Proteome of uninduced human T-REx-293 cells harbouring inducible PLIN5 [1-261 of 8893]

Perilipin 5 (PLIN5) is a lipid droplet protein found mainly in oxidative tissues such as heart and muscle. It binds the triglyceride lipase ATGL and its coactivator CGI-58. Here, HEK293-derived T-REx-293 cells carrying a doxycycline-inducible strep-HA-PLIN5 transgene were grown without doxycycline. Whole-cell lysates were profiled by label-free DIA mass spectrometry to give the uninduced baseline.

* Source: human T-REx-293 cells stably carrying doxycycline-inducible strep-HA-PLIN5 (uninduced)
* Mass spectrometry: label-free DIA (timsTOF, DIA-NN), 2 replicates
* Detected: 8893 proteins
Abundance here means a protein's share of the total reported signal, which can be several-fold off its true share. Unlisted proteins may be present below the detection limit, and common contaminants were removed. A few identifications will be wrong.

rank	gene_name	accession	protein_name	amount (%)
1	H4C1	P62805	Histone H4	0.38
2	H2BC5/H2BC1	P58876	Histone H2B type 1-D	0.36
3	LDHB	P07195	L-lactate dehydrogenase B chain	0.33
4	TRAP1	Q12931	Heat shock protein 75 kDa, mitochondrial	0.29
5	H1-4/H1-3/H1-2	P10412	Histone H1.4	0.28
6	CKB	P12277	Creatine kinase B-type	0.28
7	TUBA1C	Q9BQE3	Tubulin alpha-1C chain	0.26
8	EEF1A2	Q05639	Elongation factor 1-alpha 2	0.26
9	PRDX6	P30041	Peroxiredoxin-6	0.26
10	HNRNPA2B1	P22626	Heterogeneous nuclear ribonucleoproteins A2/B1	0.25
11	ENO1	P06733	Alpha-enolase	0.25
12	HSPA1A/HSPA1B	P0DMV8	Heat shock 70 kDa protein 1A	0.25
13	HNRNPK	P61978	Heterogeneous nuclear ribonucleoprotein K	0.25
14	RPS16	P62249	Small ribosomal subunit protein uS9	0.24
15	VIM	P08670	Vimentin	0.24
16	POTEI/ACTB/ACTG2/…	P0CG38	POTE ankyrin domain family member I	0.24
17	H3-3A/H3-7	P84243	Histone H3.3	0.23
18	DDX39A/DDX39B	O00148	ATP-dependent RNA helicase DDX39A	0.23
19	HNRNPC	P07910	Heterogeneous nuclear ribonucleoproteins C1/C2	0.23
20	HNRNPU	Q00839	Heterogeneous nuclear ribonucleoprotein U	0.23
21	PGAM1	P18669	Phosphoglycerate mutase 1	0.23
22	HSP90AA1	P07900	Heat shock protein HSP 90-alpha	0.23
23	LDHA	P00338	L-lactate dehydrogenase A chain	0.22
24	RPL9	P32969	Large ribosomal subunit protein uL6	0.22
25	GAPDH	P04406	Glyceraldehyde-3-phosphate dehydrogenase	0.22
26	H2AX/H2AC21	P16104	Histone H2AX	0.22
27	PPIA	P62937	Peptidyl-prolyl cis-trans isomerase A	0.22
28	ALDOA	P04075	Fructose-bisphosphate aldolase A	0.22
29	HSPA8	P11142	Heat shock cognate 71 kDa protein	0.21
30	EEF2	P13639	Elongation factor 2	0.21
31	RAN	P62826	GTP-binding nuclear protein Ran	0.21
32	NPM1	P06748	Nucleophosmin	0.21
33	TUBB	P07437	Tubulin beta chain	0.21
34	RPS18	P62269	Small ribosomal subunit protein uS13	0.2
35	ATP5F1B	P06576	ATP synthase F(1) complex subunit beta, mitochondrial	0.2
36	HSPE1	P61604	10 kDa heat shock protein, mitochondrial	0.2
37	MDH2	P40926	Malate dehydrogenase, mitochondrial	0.2
38	HSPA9	P38646	Stress-70 protein, mitochondrial	0.2
39	C1QBP	Q07021	Complement component 1 Q subcomponent-binding protein, mitochondrial	0.19
40	HSPD1	P10809	60 kDa heat shock protein, mitochondrial	0.19
41	YWHAE	P62258	14-3-3 protein epsilon	0.19
42	HNRNPM	P52272	Heterogeneous nuclear ribonucleoprotein M	0.19
43	SLC25A3	Q00325	Solute carrier family 25 member 3	0.19
44	TPI1	P60174	Triosephosphate isomerase	0.19
45	EEF1A1/EEF1A1P5	P68104	Elongation factor 1-alpha 1	0.19
46	RPS27/RPS27L	P42677	Small ribosomal subunit protein eS27	0.19
47	ACTB	P60709	Actin, cytoplasmic 1	0.19
48	PGK1	P00558	Phosphoglycerate kinase 1	0.18
49	NME2P1/NME2	O60361	Putative nucleoside diphosphate kinase	0.18
50	PKM	P14618	Pyruvate kinase PKM	0.18
51	RPS7	P62081	Small ribosomal subunit protein eS7	0.18
52	HSP90AB1	P08238	Heat shock protein HSP 90-beta	0.18
53	RPS9	P46781	Small ribosomal subunit protein uS4	0.18
54	RPLP0	P05388	Large ribosomal subunit protein uL10	0.18
55	HNRNPD	Q14103	Heterogeneous nuclear ribonucleoprotein D0	0.17
56	RPL13A	P40429	Large ribosomal subunit protein uL13	0.17
57	RPS14	P62263	Small ribosomal subunit protein uS11	0.17
58	YBX1	P67809	Y-box-binding protein 1	0.17
59	RPS8	P62241	Small ribosomal subunit protein eS8	0.17
60	TAGLN2	P37802	Transgelin-2	0.17
61	RPL12	P30050	Large ribosomal subunit protein uL11	0.17
62	PEBP1	P30086	Phosphatidylethanolamine-binding protein 1	0.17
63	PDXDC1	Q6P996	Pyridoxal-dependent decarboxylase domain-containing protein 1	0.17
64	SOD1	P00441	Superoxide dismutase [Cu-Zn]	0.17
65	RPL19	P84098	Large ribosomal subunit protein eL19	0.16
66	H2AC21	Q8IUE6	Histone H2A type 2-B	0.16
67	RPL13	P26373	Large ribosomal subunit protein eL13	0.16
68	GPI	P06744	Glucose-6-phosphate isomerase	0.16
69	CCT4	P50991	T-complex protein 1 subunit delta	0.16
70	HSPA6	P17066	Heat shock 70 kDa protein 6	0.16
71	RPS3	P23396	Small ribosomal subunit protein uS3	0.16
72	RPS20	P60866	Small ribosomal subunit protein uS10	0.16
73	GLS2	Q9UI32	Glutaminase liver isoform, mitochondrial	0.16
74	SNRPB	P14678	Small nuclear ribonucleoprotein-associated proteins B and B'	0.16
75	SFPQ	P23246	Splicing factor, proline- and glutamine-rich	0.16
76	HMGN2	P05204	Non-histone chromosomal protein HMG-17	0.15
77	RPL6	Q02878	Large ribosomal subunit protein eL6	0.15
78	PA2G4	Q9UQ80	Proliferation-associated protein 2G4	0.15
79	ATP5F1A	P25705	ATP synthase F(1) complex subunit alpha, mitochondrial	0.15
80	AHCY	P23526	Adenosylhomocysteinase	0.15
81	EEF1G	P26641	Elongation factor 1-gamma	0.15
82	PFN1	P07737	Profilin-1	0.15
83	TKT	P29401	Transketolase	0.15
84	H2AC7/H2AC20/H2AC6	P20671	Histone H2A type 1-D	0.15
85	VDAC1	P21796	Non-selective voltage-gated ion channel VDAC1	0.15
86	RPSA	P08865	Small ribosomal subunit protein uS2	0.15
87	YWHAZ	P63104	14-3-3 protein zeta/delta	0.15
88	RPS12	P25398	Small ribosomal subunit protein eS12	0.15
89	CLTC	Q00610	Clathrin heavy chain 1	0.15
90	PTBP1	P26599	Polypyrimidine tract-binding protein 1	0.15
91	SERBP1	Q8NC51	SERPINE1 mRNA-binding protein 1	0.15
92	PDIA3	P30101	Protein disulfide-isomerase A3	0.15
93	H1-2	P16403	Histone H1.2	0.15
94	RPS6	P62753	Small ribosomal subunit protein eS6	0.15
95	PRDX3	P30048	Thioredoxin-dependent peroxide reductase, mitochondrial	0.15
96	DHX9	Q08211	ATP-dependent RNA helicase A	0.15
97	TUFM	P49411	Elongation factor Tu, mitochondrial	0.14
98	TUBAL3/TUBA4A/TUBA1C/…	A6NHL2	Tubulin alpha chain-like 3	0.14
99	HNRNPA1	P09651	Heterogeneous nuclear ribonucleoprotein A1	0.14
100	RPL11	P62913	Large ribosomal subunit protein uL5	0.14
101	RPL4	P36578	Large ribosomal subunit protein uL4	0.14
102	NME1	P15531	Nucleoside diphosphate kinase A	0.14
103	RPL3	P39023	Large ribosomal subunit protein uL3	0.14
104	RPS28	P62857	Small ribosomal subunit protein eS28	0.14
105	RPL15	P61313	Large ribosomal subunit protein eL15	0.14
106	GDI2	P50395	Rab GDP dissociation inhibitor beta	0.13
107	PTMA	P06454	Prothymosin alpha	0.13
108	RPL7A	P62424	Large ribosomal subunit protein eL8	0.13
109	DDX21	Q9NR30	Nucleolar RNA helicase 2	0.13
110	H3-7	Q5TEC6	Histone H3-7	0.13
111	PHF6	Q8IWS0	PHD finger protein 6	0.13
112	RPS24	P62847	Small ribosomal subunit protein eS24	0.13
113	NONO	Q15233	Non-POU domain-containing octamer-binding protein	0.13
114	RPL7	P18124	Large ribosomal subunit protein uL30	0.13
115	PARP1	P09874	Poly [ADP-ribose] polymerase 1	0.13
116	NAP1L1	P55209	Nucleosome assembly protein 1-like 1	0.13
117	RPS19	P39019	Small ribosomal subunit protein eS19	0.13
118	HNRNPAB	Q99729	Heterogeneous nuclear ribonucleoprotein A/B	0.13
119	VDAC2	P45880	Non-selective voltage-gated ion channel VDAC2	0.13
120	ACTG2/ACTA1	P63267	Actin, gamma-enteric smooth muscle	0.13
121	RPL27	P61353	Large ribosomal subunit protein eL27	0.13
122	RPL29	P47914	Large ribosomal subunit protein eL29	0.13
123	CFL1	P23528	Cofilin-1	0.13
124	PRDX1	Q06830	Peroxiredoxin-1	0.13
125	RPS13	P62277	Small ribosomal subunit protein uS15	0.12
126	RPS4X	P62701	Small ribosomal subunit protein eS4, X isoform	0.12
127	HNRNPF	P52597	Heterogeneous nuclear ribonucleoprotein F	0.12
128	RPS23	P62266	Small ribosomal subunit protein uS12	0.12
129	PHB1	P35232	Prohibitin 1	0.12
130	CCT7	Q99832	T-complex protein 1 subunit eta	0.12
131	RPS26	P62854	Small ribosomal subunit protein eS26	0.12
132	U2AF1	Q01081	Splicing factor U2AF 35 kDa subunit	0.12
133	CCT2	P78371	T-complex protein 1 subunit beta	0.12
134	CCT6B	Q92526	T-complex protein 1 subunit zeta-2	0.12
135	P4HB	P07237	Protein disulfide-isomerase	0.12
136	RPS11	P62280	Small ribosomal subunit protein uS17	0.12
137	RPL8	P62917	Large ribosomal subunit protein uL2	0.12
138	XRCC5	P13010	X-ray repair cross-complementing protein 5	0.12
139	EEF1B2	P24534	Elongation factor 1-beta	0.12
140	RPS15A	P62244	Small ribosomal subunit protein uS8	0.12
141	UBA1	P22314	Ubiquitin-like modifier-activating enzyme 1	0.12
142	VCP	P55072	Transitional endoplasmic reticulum ATPase	0.12
143	UCHL1	P09936	Ubiquitin carboxyl-terminal hydrolase isozyme L1	0.12
144	RPL14	P50914	Large ribosomal subunit protein eL14	0.12
145	RPL10	P27635	Large ribosomal subunit protein uL16	0.12
146	KPNB1	Q14974	Importin subunit beta-1	0.12
147	STMN1	P16949	Stathmin	0.12
148	HMGB1	P09429	High mobility group protein B1	0.12
149	YWHAQ	P27348	14-3-3 protein theta	0.12
150	RPS2	P15880	Small ribosomal subunit protein uS5	0.11
151	NACA	E9PAV3	Nascent polypeptide-associated complex subunit alpha, muscle-specific form	0.11
152	SSBP1	Q04837	Single-stranded DNA-binding protein, mitochondrial	0.11
153	STIP1	P31948	Stress-induced-phosphoprotein 1	0.11
154	RPL23A	P62750	Large ribosomal subunit protein uL23	0.11
155	GLO1	Q04760	Lactoylglutathione lyase	0.11
156	HSPA5	P11021	Endoplasmic reticulum chaperone BiP	0.11
157	TBC1D15	Q8TC07	TBC1 domain family member 15	0.11
158	RPL35	P42766	Large ribosomal subunit protein uL29	0.11
159	TCP1	P17987	T-complex protein 1 subunit alpha	0.11
160	FASN	P49327	Fatty acid synthase	0.11
161	CANX	P27824	Calnexin	0.11
162	SNRPD3	P62318	Small nuclear ribonucleoprotein Sm D3	0.11
163	U2AF2	P26368	Splicing factor U2AF 65 kDa subunit	0.11
164	PHB2	Q99623	Prohibitin-2	0.11
165	SYNCRIP	O60506	Heterogeneous nuclear ribonucleoprotein Q	0.11
166	RPL32	P62910	Large ribosomal subunit protein eL32	0.11
167	SNRPGP15/SNRPG	A8MWD9	Putative small nuclear ribonucleoprotein G-like protein 15	0.11
168	RACK1	P63244	Small ribosomal subunit protein RACK1	0.11
169	DDX17	Q92841	Probable ATP-dependent RNA helicase DDX17	0.11
170	SNRPE	P62304	Small nuclear ribonucleoprotein E	0.11
171	CALR	P27797	Calreticulin	0.11
172	RPS10	P46783	Small ribosomal subunit protein eS10	0.11
173	PPIB	P23284	Peptidyl-prolyl cis-trans isomerase B	0.11
174	EIF4A1	P60842	Eukaryotic initiation factor 4A-I	0.11
175	FBL	P22087	rRNA 2'-O-methyltransferase fibrillarin	0.11
176	SHMT2	P34897	Serine hydroxymethyltransferase, mitochondrial	0.11
177	ILF2	Q12905	Interleukin enhancer-binding factor 2	0.11
178	TXN	P10599	Thioredoxin	0.1
179	NCL	P19338	Nucleolin	0.1
180	SET	Q01105	Protein SET	0.1
181	ARHGDIA	P52565	Rho GDP-dissociation inhibitor 1	0.1
182	RPL28	P46779	Large ribosomal subunit protein eL28	0.1
183	CCT8	P50990	T-complex protein 1 subunit theta	0.1
184	LMNB1	P20700	Lamin-B1	0.1
185	ACTN4	O43707	Alpha-actinin-4	0.1
186	YBX3	P16989	Y-box-binding protein 3	0.1
187	PRDX2	P32119	Peroxiredoxin-2	0.1
188	RBMX/RBMXL1	P38159	RNA-binding motif protein, X chromosome	0.1
189	RPL35A	P18077	Large ribosomal subunit protein eL33	0.1
190	SNRNP70	P08621	U1 small nuclear ribonucleoprotein 70 kDa	0.1
191	PDIA6	Q15084	Protein disulfide-isomerase A6	0.1
192	SRSF3	P84103	Serine/arginine-rich splicing factor 3	0.099
193	CCT6A	P40227	T-complex protein 1 subunit zeta	0.099
194	MDH1	P40925	Malate dehydrogenase, cytoplasmic	0.098
195	MACROH2A1	O75367	Core histone macro-H2A.1	0.098
196	SNRPD2	P62316	Small nuclear ribonucleoprotein Sm D2	0.098
197	RPL23	P62829	Large ribosomal subunit protein uL14	0.098
198	RPL22	P35268	Large ribosomal subunit protein eL22	0.097
199	TRIM28	Q13263	Transcription intermediary factor 1-beta	0.097
200	RPL17	P18621	Large ribosomal subunit protein uL22	0.096
201	SRSF1	Q07955	Serine/arginine-rich splicing factor 1	0.096
202	RPL18	Q07020	Large ribosomal subunit protein eL18	0.096
203	HNRNPA3	P51991	Heterogeneous nuclear ribonucleoprotein A3	0.096
204	ARF5	P84085	ADP-ribosylation factor 5	0.095
205	EWSR1	Q01844	RNA-binding protein EWS	0.095
206	RPL26/RPL26L1	P61254	Large ribosomal subunit protein uL24	0.095
207	RPL36A/RPL36AL	P83881	Large ribosomal subunit protein eL42	0.095
208	GOT2	P00505	Aspartate aminotransferase, mitochondrial	0.094
209	PDCD5	O14737	Programmed cell death protein 5	0.094
210	ANXA2	P07355	Annexin A2	0.094
211	EIF4B	P23588	Eukaryotic translation initiation factor 4B	0.094
212	RPS3A	P61247	Small ribosomal subunit protein eS1	0.094
213	SRP14	P37108	Signal recognition particle 14 kDa protein	0.093
214	HNRNPDL	O14979	Heterogeneous nuclear ribonucleoprotein D-like	0.093
215	PPA1	Q15181	Inorganic pyrophosphatase	0.093
216	PCNA	P12004	Proliferating cell nuclear antigen	0.093
217	CCT3	P49368	T-complex protein 1 subunit gamma	0.093
218	RPL10A	P62906	Large ribosomal subunit protein uL1	0.093
219	RPL5	P46777	Large ribosomal subunit protein uL18	0.092
220	KHSRP	Q92945	Far upstream element-binding protein 2	0.092
221	XRCC6	P12956	X-ray repair cross-complementing protein 6	0.09
222	MATR3	P43243	Matrin-3	0.09
223	HNRNPL	P14866	Heterogeneous nuclear ribonucleoprotein L	0.09
224	GSTO1	P78417	Glutathione S-transferase omega-1	0.09
225	RBMXL2/RBMX/RBMXL1	O75526	RNA-binding motif protein, X-linked-like-2	0.088
226	RPL36	Q9Y3U8	Large ribosomal subunit protein eL36	0.088
227	RPLP2	P05387	Large ribosomal subunit protein P2	0.088
228	ARF3/ARF1	P61204	ADP-ribosylation factor 3	0.088
229	PSMC3	P17980	26S proteasome regulatory subunit 6A	0.088
230	PCBP3/PCBP1/PCBP2	P57721	Poly(rC)-binding protein 3	0.088
231	FKBP4	Q02790	Peptidyl-prolyl cis-trans isomerase FKBP4	0.088
232	HNRNPA0	Q13151	Heterogeneous nuclear ribonucleoprotein A0	0.087
233	KHDRBS1	Q07666	KH domain-containing, RNA-binding, signal transduction-associated protein 1	0.087
234	ALDH18A1	P54886	Delta-1-pyrroline-5-carboxylate synthase	0.087
235	EIF3C	Q99613	Eukaryotic translation initiation factor 3 subunit C	0.087
236	ANXA5	P08758	Annexin A5	0.086
237	HSP90B1	P14625	Endoplasmin	0.086
238	RPLP1	P05386	Large ribosomal subunit protein P1	0.086
239	ST13	P50502	Hsc70-interacting protein	0.086
240	KPNA2	P52292	Importin subunit alpha-1	0.085
241	HNRNPR	O43390	Heterogeneous nuclear ribonucleoprotein R	0.085
242	PCBP1	Q15365	Poly(rC)-binding protein 1	0.085
243	DUT	P33316	Deoxyuridine 5'-triphosphate nucleotidohydrolase, mitochondrial	0.085
244	G3BP1	Q13283	Ras GTPase-activating protein-binding protein 1	0.085
245	LAMP2	P13473	Lysosome-associated membrane glycoprotein 2	0.084
246	FAU	P62861	Ubiquitin-like FUBI-ribosomal protein eS30 fusion protein	0.083
247	RPL27A	P46776	Large ribosomal subunit protein uL15	0.083
248	NOP2	P46087	28S rRNA (cytosine(4447)-C(5))-methyltransferase	0.083
249	MTHFD1	P11586	C-1-tetrahydrofolate synthase, cytoplasmic	0.082
250	PCBP2	Q15366	Poly(rC)-binding protein 2	0.082
251	ATP5PB	P24539	ATP synthase peripheral stalk subunit b, mitochondrial	0.082
252	SUB1	P53999	Activated RNA polymerase II transcriptional coactivator p15	0.082
253	CDK1	P06493	Cyclin-dependent kinase 1	0.082
254	IFT140	Q96RY7	Intraflagellar transport protein 140 homolog	0.082
255	DDX3X	O00571	ATP-dependent RNA helicase DDX3X	0.082
256	PFKP	Q01813	ATP-dependent 6-phosphofructokinase, platelet type	0.082
257	PABPC1/PABPC3	P11940	Polyadenylate-binding protein 1	0.082
258	RCC2	Q9P258	Protein RCC2	0.081
259	CS	O75390	Citrate synthase, mitochondrial	0.081
260	SNU13	P55769	NHP2-like protein 1	0.081
261	HINT1	P49773	Adenosine 5'-monophosphoramidase HINT1	0.081

Nucleosome histones lead the list, followed by lactate dehydrogenase, chaperones, hnRNPs and glycolytic enzymes. These are standard highly expressed proteins of a proliferating human cell line.